## Metabolites in human iPSC-derived midbrain organoids at day 40 of differentiation

Human induced pluripotent stem cells reprogrammed from the BJ fibroblast line were grown into three-dimensional midbrain organoids, which contain dopaminergic neurons and supporting cells. These are the isogenic control organoids from a study of PARK7 (DJ-1), a redox-sensitive protein whose loss causes early-onset Parkinson's disease. They were collected 40 days into differentiation, two hours after a medium change, and their polar metabolites were extracted in methanol–water and measured by targeted hydrophilic-interaction LC-MS in positive mode.

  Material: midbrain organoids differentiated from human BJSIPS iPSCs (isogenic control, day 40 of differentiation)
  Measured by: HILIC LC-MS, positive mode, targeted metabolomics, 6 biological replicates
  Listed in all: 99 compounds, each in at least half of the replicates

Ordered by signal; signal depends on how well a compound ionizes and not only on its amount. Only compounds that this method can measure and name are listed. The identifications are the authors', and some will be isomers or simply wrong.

Creatine; Phosphorylcholine; Glutamine; Glutamic acid; Proline; Alanine; Lactic acid; Isoleucine; Leucine; Choline; Nicotinamide; Acetylcarnitine; Carnitine; Valine; Phenylalanine; Malic acid; Pantothenic acid.
Methionine; Aspartic acid; Hypoxanthine; Tyrosine; Histidine; Glycine; Serine; Adenine; Tryptophan; Phosphoethanolamine; Hypotaurine: seen in 5 of 6; N-Acetylglutamic acid; Sarcosine; Inosine; Succinic acid; Threonine; Citric acid.
Betaine; Fumaric acid; Dihydroxyacetone phosphate; Cystathionine; Pyruvic acid; Guanine; Phosphoenolpyruvic acid; N-Acetylserine; Asparagine; D-2-Hydroxyglutaric acid; AMP; Glutathione; Adenosine; Fructose 6-phosphate; Glycerol 3-phosphate; Ureidopropionic acid; CAR 3:0.
CAR 4:0; Glucose 6-phosphate; N-Acetylalanine; N-Acetylmethionine; 2-Oxoglutaric acid; ADP; Citrulline; Aminoadipic acid; Carbamoylaspartic acid; Glucose; 3-Phosphoglyceric acid; NAD+; cis-Aconitic acid; S-Adenosylmethionine; Ribose 5-phosphate; Glutathione disulfide; UMP.
IMP; 5'-Methylthioadenosine; Taurine: seen in 5 of 6; ATP; CAR 5:0; Cytidine; GMP: seen in 5 of 6; Phosphocreatine; Orotic acid; Guanosine; Sedoheptulose 7-phosphate; UDP-glucose; 1-Methylnicotinamide: seen in 3 of 6; Dihydroorotic acid; Xanthine; 3-Hydroxybutyric acid; UDP-N-acetylglucosamine.
N-Acetylglutamine; Glyceraldehyde 3-phosphate; Acetoacetic acid; GDP: seen in 4 of 6; N-Acetylcysteine; S-Adenosylhomocysteine; Argininosuccinic acid; Uridine; Ribose 1-phosphate: seen in 5 of 6; UTP; CMP: seen in 4 of 6; Folic acid: seen in 5 of 6; ADP-ribose: seen in 3 of 6; NADH: seen in 3 of 6.

Lactate and many free amino acids are also prominent, and some abundant small molecules such as nicotinamide and pantothenic acid are also supplied by the culture medium. Because each compound ionizes with different efficiency, they do not give true relative concentrations. The replicates are repeats from a single isogenic cell line, not independent individuals.